# PA14_24940 (Putative oxidase), Pseudomonas aeruginosa [A0A0H2ZDA4]

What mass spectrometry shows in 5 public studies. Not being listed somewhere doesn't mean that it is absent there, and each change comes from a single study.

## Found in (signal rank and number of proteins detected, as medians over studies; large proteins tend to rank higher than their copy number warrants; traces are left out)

• pellicle biofilm [no. 800 of 1800 (1 study)]
• cultured cells [no. 1700 of 2700 (4 studies, 700 to 1800)]

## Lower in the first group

• transition to carbon starvation (immediately after switch) vs 48 h nitrogen starvation [Pseudomonas aeruginosa UCBPP-PA14 cells in MOPS minimal medium]: 1.7× (n=4)
• nutrient-replete growth vs 48 h nitrogen starvation [Pseudomonas aeruginosa UCBPP-PA14 cells in MOPS minimal medium]: 2.1× (n=4)